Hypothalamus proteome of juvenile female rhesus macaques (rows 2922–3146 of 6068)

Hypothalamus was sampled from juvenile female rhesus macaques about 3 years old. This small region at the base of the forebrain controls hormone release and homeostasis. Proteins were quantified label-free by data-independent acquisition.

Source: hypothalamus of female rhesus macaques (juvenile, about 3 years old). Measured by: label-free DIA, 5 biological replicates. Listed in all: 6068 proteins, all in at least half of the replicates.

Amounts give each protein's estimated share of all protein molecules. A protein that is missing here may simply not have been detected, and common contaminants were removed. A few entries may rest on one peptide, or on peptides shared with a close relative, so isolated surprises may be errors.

2922. Q6IUG3 – glyceraldehyde-3-phosphate dehydrogenase (phosphorylating): 12 ppm
2923. NUP93 – Nuclear pore complex protein Nup93: 12 ppm
2924. F6W8Q9: 12 ppm, seen in 4 of 5
2925. SMYD3 – Histone-lysine N-methyltransferase SMYD3: 12 ppm
2926. PPP2R5B – Serine/threonine-protein phosphatase 2A 56 kDa regulatory subunit: 12 ppm
2927. GLB1 – Beta-galactosidase: 12 ppm
2928. UBL4A – Ubiquitin like 4A: 12 ppm
2929. A0A1D5RAM8: 12 ppm, seen in 4 of 5
2930. EGK_20888 – Cullin-4B: 12 ppm
2931. DDR1 – Epithelial discoidin domain-containing receptor 1: 12 ppm
2932. STRIP1 – Striatin-interacting protein 1: 12 ppm
2933. RAB2B – small monomeric GTPase: 12 ppm
2934. SKIC8 – Superkiller complex protein 8: 12 ppm
2935. ACSS3 – Acyl-CoA synthetase short-chain family member 3, mitochondrial: 12 ppm
2936. PBLD – Phenazine biosynthesis-like domain-containing protein: 12 ppm
2937. RP2 – Protein XRP2: 12 ppm
2938. ADI1 – Acireductone dioxygenase: 12 ppm
2939. A0A1D5RJR7: 12 ppm
2940. TMEM160 – Transmembrane protein 160: 12 ppm, seen in 4 of 5
2941. LPXN – Leupaxin: 12 ppm, seen in 3 of 5
2942. G7MIC8: 12 ppm
2943. KIAA1244 – Brefeldin A-inhibited guanine nucleotide-exchange protein 3: 12 ppm
2944. LYSMD1 – LysM and putative peptidoglycan-binding domain-containing protein 1: 12 ppm
2945. TINAGL1 – Tubulointerstitial nephritis antigen-like isoform 1: 12 ppm
2946. CDKN1B – Cyclin-dependent kinase inhibitor 1B: 12 ppm
2947. A0A1D5R5X7: 12 ppm
2948. A0A1D5QB71: 12 ppm
2949. EML3 – Echinoderm microtubule-associated protein-like 3: 12 ppm
2950. CLINT1 – Clathrin interactor 1: 12 ppm
2951. ABRAXAS2 – Abraxas 2, BRISC complex subunit: 12 ppm
2952. RAPGEF4 – Rap guanine nucleotide exchange factor 4: 12 ppm, seen in 4 of 5
2953. CDC42EP4 – CDC42 effector protein 4: 12 ppm
2954. EGK_18241 – Reticulon: 12 ppm, seen in 3 of 5
2955. A0A1D5RFA2: 12 ppm, seen in 3 of 5
2956. TXNDC9 – Thioredoxin domain-containing protein 9: 12 ppm
2957. AGFG1 – Arf-GAP domain and FG repeat-containing protein 1: 12 ppm
2958. F6TLR3: 11 ppm
2959. DCAF7 – DDB1- and CUL4-associated factor 7: 11 ppm
2960. EPHB1 – Ephrin type-B receptor 1: 11 ppm
2961. SDR39U1 – Short chain dehydrogenase/reductase family 39U member 1: 11 ppm
2962. G7NQ41: 11 ppm
2963. ANKS1B – Ankyrin repeat and sterile alpha motif domain containing 1B: 11 ppm
2964. H9ET67: 11 ppm
2965. F7HNY0: 11 ppm
2966. FAM171A1 – Family with sequence similarity 171 member A1: 11 ppm
2967. RANBP6 – Ran-binding protein 6: 11 ppm
2968. MRPS18A – Large ribosomal subunit protein mL66: 11 ppm, seen in 4 of 5
2969. TAOK1 – non-specific serine/threonine protein kinase: 11 ppm
2970. FECH – Ferrochelatase: 11 ppm
2971. SLC15A2 – Solute carrier family 15 member 2: 11 ppm
2972. PFKFB2 – 6-phosphofructo-2-kinase/fructose-2,6-bisphosphatase 2: 11 ppm
2973. PPP1R3F – Protein phosphatase 1 regulatory subunit 3F isoform 1: 11 ppm
2974. TTC9C – Tetratricopeptide repeat protein 9C: 11 ppm
2975. THEM6 – Protein THEM6: 11 ppm
2976. CPSF6 – Cleavage and polyadenylation specificity factor subunit 6: 11 ppm
2977. NSDHL – Sterol-4-alpha-carboxylate 3-dehydrogenase, decarboxylating: 11 ppm
2978. KCNJ10 – ATP-sensitive inward rectifier potassium channel 10: 11 ppm
2979. GSKIP – GSK3B interacting protein: 11 ppm
2980. RNPEP – Aminopeptidase B: 11 ppm
2981. MICAL3 – F-actin monooxygenase: 11 ppm
2982. SELENOT – Selenoprotein T: 11 ppm, seen in 4 of 5
2983. A0A1D5QKE3: 11 ppm
2984. ATPAF1 – ATP synthase mitochondrial F1 complex assembly factor 1 isoform 1: 11 ppm
2985. SRPRA – Signal recognition particle receptor subunit alpha: 11 ppm
2986. ARFIP1 – ADP ribosylation factor interacting protein 1: 11 ppm
2987. A0A1D5QGM4: 11 ppm
2988. VPS16 – Vacuolar protein sorting-associated protein 16 homolog: 11 ppm
2989. PCYT1A – choline-phosphate cytidylyltransferase: 11 ppm
2990. EVL – Ena/VASP-like protein: 11 ppm
2991. NDUFAF2 – Mimitin, mitochondrial: 11 ppm
2992. EGK_12556 – GP-PDE domain-containing protein: 11 ppm
2993. GNG8 – Guanine nucleotide-binding protein subunit gamma: 11 ppm, seen in 4 of 5
2994. A0A1D5QA16: 11 ppm
2995. FAF2 – FAS-associated factor 2: 11 ppm
2996. SEC14L2 – SEC14 like lipid binding 2: 11 ppm
2997. MYO6 – Unconventional myosin-VI: 11 ppm
2998. A0A1D5QZ95: 11 ppm
2999. ASPSCR1 – Tether containing UBX domain for GLUT4: 11 ppm
3000. A0A1D5QTL0: 11 ppm, seen in 4 of 5
3001. ACACA – Acetyl-CoA carboxylase 1: 11 ppm
3002. F7HC82: 11 ppm
3003. A0A1D5Q6B6 – Large ribosomal subunit protein eL24: 11 ppm
3004. PPCS – Phosphopantothenate--cysteine ligase: 11 ppm
3005. F7GX71: 11 ppm, seen in 4 of 5
3006. F7GTZ5: 11 ppm
3007. PTPRF – Receptor-type tyrosine-protein phosphatase F: 11 ppm
3008. SPART – Spartin: 11 ppm
3009. A0A1D5R9A7: 11 ppm, seen in 4 of 5
3010. F6QPG9: 11 ppm
3011. F7HS50: 11 ppm, seen in 4 of 5
3012. F7GMV9: 11 ppm
3013. GMPPA – Mannose-1-phosphate guanylyltransferase regulatory subunit alpha: 11 ppm
3014. ELAVL3 – ELAV-like protein: 11 ppm
3015. RNMTL1 – RNA methyltransferase-like protein 1: 11 ppm
3016. EIF3B – Eukaryotic translation initiation factor 3 subunit B: 11 ppm
3017. CHID1 – Chitinase domain-containing protein 1: 11 ppm
3018. SLC27A1 – Arachidonate--CoA ligase: 11 ppm
3019. CORO2A – Coronin: 11 ppm
3020. CACNA2D3 – Calcium voltage-gated channel auxiliary subunit alpha2delta 3: 11 ppm
3021. AIFM3 – Apoptosis-inducing factor 3: 11 ppm
3022. FLNC – Filamin C: 11 ppm
3023. A0A1D5Q6Q7: 11 ppm
3024. A0A1D5Q807: 11 ppm, seen in 4 of 5
3025. GUCY1A1 – Guanylate cyclase soluble subunit alpha-1: 11 ppm
3026. F6USU2: 11 ppm
3027. EGK_13980 – Piccolo presynaptic cytomatrix protein: 11 ppm, seen in 4 of 5
3028. ERG28 – Ergosterol biosynthesis 28 homolog: 11 ppm, seen in 4 of 5
3029. A0A1D5QV23: 11 ppm
3030. RGS6 – Regulator of G protein signaling 6: 11 ppm
3031. TM7SF2 – Delta(14)-sterol reductase TM7SF2: 11 ppm
3032. ARPP19 – cAMP-regulated phosphoprotein 19: 11 ppm
3033. NKIRAS1 – NFKB inhibitor interacting Ras like 1: 11 ppm
3034. MYL6B – Myosin light chain 6B: 11 ppm
3035. F6PV37: 11 ppm
3036. DPM1 – Dolichol-phosphate mannosyltransferase subunit 1: 11 ppm
3037. ACSF3 – Malonate--CoA ligase ACSF3, mitochondrial: 11 ppm
3038. TMEM167A – Protein kish: 11 ppm
3039. DTYMK – Thymidylate kinase: 11 ppm
3040. MCAT – Malonyl-CoA-acyl carrier protein transacylase, mitochondrial: 11 ppm
3041. A0A1D5R6M4: 11 ppm
3042. S100A10 – Protein S100-A10: 11 ppm
3043. A0A1D5R7B1: 11 ppm
3044. EGK_08447 – MitoNEET-related protein 2: 11 ppm
3045. SRRM2 – Serine/arginine repetitive matrix 2: 11 ppm
3046. CYP46A1 – Cholesterol 24-hydroxylase: 11 ppm, seen in 4 of 5
3047. WDR91 – WD repeat-containing protein 91: 11 ppm
3048. A0A1D5Q5K9: 11 ppm
3049. PLP2 – Proteolipid protein 2: 11 ppm, seen in 4 of 5
3050. STARD9 – StAR-related lipid transfer protein 9: 11 ppm
3051. ARHGAP21 – Rho GTPase-activating protein 21: 11 ppm
3052. A0A1D5QZJ3: 11 ppm
3053. GCLM – Glutamate--cysteine ligase regulatory subunit: 11 ppm
3054. ADO – 2-aminoethanethiol dioxygenase: 11 ppm
3055. ILVBL – 2-hydroxyacyl-CoA lyase 2: 11 ppm
3056. CLEC2L – C-type lectin domain family 2 member L: 11 ppm
3057. KCNC1 – Potassium voltage-gated channel subfamily C member 1: 11 ppm
3058. EGK_20513 – Eukaryotic peptide chain release factor GTP-binding subunit ERF3B: 11 ppm, seen in 4 of 5
3059. TMEM106B – Transmembrane protein 106B: 11 ppm
3060. CAVIN1 – Caveolae associated protein 1: 11 ppm
3061. PRELP – Prolargin: 11 ppm
3062. TSPAN13 – Tetraspanin-13: 11 ppm, seen in 4 of 5
3063. TM9SF4 – Transmembrane 9 superfamily member: 11 ppm
3064. WIPF3 – WAS/WASL interacting protein family member 3: 11 ppm, seen in 4 of 5
3065. GNPDA2 – Glucosamine-6-phosphate isomerase: 11 ppm
3066. ATG4B – Cysteine protease: 11 ppm
3067. EGK_03838 – Methionine--tRNA ligase, cytoplasmic: 11 ppm, seen in 4 of 5
3068. PLCG1 – 1-phosphatidylinositol 4,5-bisphosphate phosphodiesterase gamma: 11 ppm
3069. A0A1D5REJ0: 11 ppm
3070. PLG – Plasminogen: 11 ppm
3071. F6VZ47: 11 ppm
3072. GTPBP1 – GTP-binding protein 1: 11 ppm
3073. RUNDC3A – RUN domain-containing protein 3A: 11 ppm
3074. HIP1 – Huntingtin-interacting protein 1: 11 ppm
3075. F7DT48: 11 ppm
3076. RALBP1 – RalA-binding protein 1: 11 ppm
3077. FAM98B – Family with sequence similarity 98 member B: 11 ppm
3078. DCN – Decorin: 11 ppm
3079. PANX1 – Pannexin: 11 ppm
3080. CRTAC1 – Cartilage acidic protein 1: 11 ppm
3081. UPF2 – UPF2 regulator of nonsense mediated mRNA decay: 11 ppm
3082. COMMD9 – COMM domain containing 9: 11 ppm
3083. EHD2 – EH domain containing 2: 11 ppm
3084. TNS1 – Tensin 1: 11 ppm
3085. LMAN2L – Lectin, mannose binding 2 like: 11 ppm, seen in 4 of 5
3086. TP53I11 – Tumor protein p53-inducible protein 11: 11 ppm, seen in 3 of 5
3087. F6T5P5: 11 ppm
3088. F7FVD5: 11 ppm
3089. A0A1D5Q911: 11 ppm
3090. USP8 – Ubiquitin carboxyl-terminal hydrolase 8: 11 ppm
3091. A0A1D5R143: 11 ppm
3092. QNG1 – Queuosine 5'-phosphate N-glycosylase/hydrolase: 11 ppm
3093. EGK_11809 – Histidine-rich glycoprotein: 11 ppm
3094. A0A1D5QIS1: 11 ppm, seen in 3 of 5
3095. KATNB1 – Katanin p80 WD40 repeat-containing subunit B1: 11 ppm
3096. GRID1 – Glutamate receptor: 11 ppm
3097. AGPAT4 – 1-acyl-sn-glycerol-3-phosphate acyltransferase delta: 11 ppm
3098. EGK_11172 – Ig-like domain-containing protein: 11 ppm
3099. EGK_10092 – Intercellular adhesion molecule 5: 11 ppm
3100. EGK_03953 – Palmitoyltransferase: 11 ppm
3101. HARS1 – Histidine--tRNA ligase, cytoplasmic: 11 ppm
3102. SNAPIN – SNARE-associated protein Snapin: 11 ppm
3103. DGKB – Diacylglycerol kinase: 11 ppm
3104. GTF2I – General transcription factor II-I: 11 ppm
3105. EGK_17680 – Secretory carrier-associated membrane protein: 11 ppm
3106. A0A1D5QM52: 11 ppm
3107. EGK_05978 – Cornichon-like protein: 11 ppm, seen in 4 of 5
3108. LSM14B – LSM family member 14B: 11 ppm
3109. CPNE7 – Copine-7: 10 ppm
3110. TSC22D4 – TSC22 domain family member 4: 10 ppm
3111. F7FA51: 10 ppm, seen in 4 of 5
3112. STK38L – non-specific serine/threonine protein kinase: 10 ppm
3113. YIPF5 – Protein YIPF: 10 ppm
3114. CCDC136 – Coiled-coil domain containing 136: 10 ppm
3115. EEF1E1 – Eukaryotic translation elongation factor 1 epsilon-1: 10 ppm
3116. NTPCR – Cancer-related nucleoside-triphosphatase: 10 ppm
3117. PLXNB2 – Plexin-B2: 10 ppm
3118. ATP9B – Phospholipid-transporting ATPase: 10 ppm
3119. F7HMG3: 10 ppm
3120. OSBP2 – Oxysterol-binding protein: 10 ppm
3121. A0A1D5RA64: 10 ppm
3122. CRIP1 – Cysteine-rich protein 1: 10 ppm
3123. TACO1 – Translational activator of cytochrome c oxidase 1: 10 ppm
3124. TTC15 – Trafficking protein particle complex subunit 12: 10 ppm
3125. CELF2 – CUGBP Elav-like family member 2: 10 ppm
3126. ITPK1 – Inositol-tetrakisphosphate 1-kinase: 10 ppm
3127. EGK_18416 – GOLD domain-containing protein: 10 ppm
3128. MRPS28 – Mitochondrial ribosomal protein S28: 10 ppm
3129. PABPC5 – Polyadenylate-binding protein 5: 10 ppm
3130. C4A – Putative: complement C4-A isoform 1: 10 ppm
3131. A0A1D5Q938: 10 ppm
3132. COQ6 – Ubiquinone biosynthesis monooxygenase COQ6, mitochondrial: 10 ppm
3133. RIMS1 – Regulating synaptic membrane exocytosis 1: 10 ppm
3134. EGK_15513 – Afadin: 10 ppm, seen in 4 of 5
3135. APOD – Apolipoprotein D: 10 ppm
3136. UMPS – Uridine 5'-monophosphate synthase: 10 ppm
3137. MRPL50 – Large ribosomal subunit protein mL50: 10 ppm
3138. A0A1D5Q8Z2: 10 ppm
3139. FOLH1B – glutamate carboxypeptidase II: 10 ppm
3140. A0A1D5QDD6: 10 ppm
3141. BCAM – Basal cell adhesion molecule: 10 ppm
3142. SLC18A3 – Solute carrier family 18 member 3: 10 ppm
3143. MTMR6 – Myotubularin related protein 6: 10 ppm
3144. NUDT21 – Cleavage and polyadenylation specificity factor subunit 5: 10 ppm
3145. ASNS – Asparagine synthetase [glutamine-hydrolyzing]: 10 ppm
3146. NRBP1 – Nuclear receptor-binding protein: 10 ppm